**Myosin regulatory light chain 2, atrial isoform (MYL7), Homo sapiens**

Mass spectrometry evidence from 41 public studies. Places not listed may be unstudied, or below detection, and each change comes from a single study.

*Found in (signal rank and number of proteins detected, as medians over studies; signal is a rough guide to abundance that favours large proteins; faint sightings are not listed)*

- right atrial appendage [#6 of 3900 (1 study)]
- left atrium [#19 of 5300 (1 study)]
- cardiac microtissue [#18 of 3300 (1 study)]
- right atrium [#32 of 5200 (2 studies, 13 to 50)]
- stem cell-derived cardiomyocyte aggregates [#49 of 4000 (1 study)]
- cardiac organoids [#110 of 5200 (2 studies, 100 to 110)]
- iPSC-derived cardiomyocytes [#110 of 3300 (7 studies, 16 to 410)]
- iPSC-derived cardiac cells [#170 of 6800 (1 study)]
- left atrial appendage [#110 of 2200 (1 study)]
- left ventricle [#630 of 5000 (5 studies, 230 to 1200)]
- interventricular septum [#830 of 5400 (1 study)]
- articular cartilage [#250 of 490 (1 study)]
- left ventricle myocardium [#590 of 2700 (3 studies, 390 to 1600)]
- heart left ventricle [#790 of 3100 (5 studies, 710 to 940)]
- iPSC-derived cardioids [#1100 of 4600 (1 study)]
- right ventricle myocardium [#1000 of 2600 (1 study)]
- mitral valve [#860 of 1900 (2 studies, 380 to 1400)]
- heart [#1300 of 4200 (3 studies, 170 to 1600)]
- myocardium [#2300 of 6000 (1 study)]

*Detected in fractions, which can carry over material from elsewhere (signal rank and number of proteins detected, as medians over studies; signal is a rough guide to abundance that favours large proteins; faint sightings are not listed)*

- iPSC-derived cardiomyocytes, culture medium [#300 of 1500 (1 study)]

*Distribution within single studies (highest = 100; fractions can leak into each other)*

- right atrium 100, left atrium 81, left ventricle 1

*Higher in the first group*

- day 60 vs day 5 of maturation, wild type [human iPSC-derived cardiomyocytes]: 570-fold (n=3)
- day 60 vs day 5 of maturation, cTnC D65A mutant [human iPSC-derived cardiomyocytes]: 84-fold (n=3)

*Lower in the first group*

- HFrEF with right ventricular dysfunction vs non-failing donor hearts [right ventricular myocardium of human hearts]: 3-fold (n=10)
- long-term endurance training vs untrained, in men [vastus lateralis skeletal muscle of adult men]: 1.6-fold (n=9)
- long-term endurance training vs untrained, in women [vastus lateralis skeletal muscle of adult women]: 1.4-fold (n=8)

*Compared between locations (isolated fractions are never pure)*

- left atrium vs left ventricle [human heart tissue biopsies from patients undergoing mitral valve surgery]: 46-fold higher (n=3)

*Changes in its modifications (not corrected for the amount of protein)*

- K119 ubiquitylation (GlyGly on lysine) (Q01449): atrial fibrillation vs sinus rhythm [left atrial appendage tissue of patients undergoing cardiac valve surgery]: 1.5-fold lower (n=3)
- K54 ubiquitylation (GlyGly on lysine) (Q01449): atrial fibrillation vs sinus rhythm [left atrial appendage tissue of patients undergoing cardiac valve surgery]: 1.7-fold lower (n=3)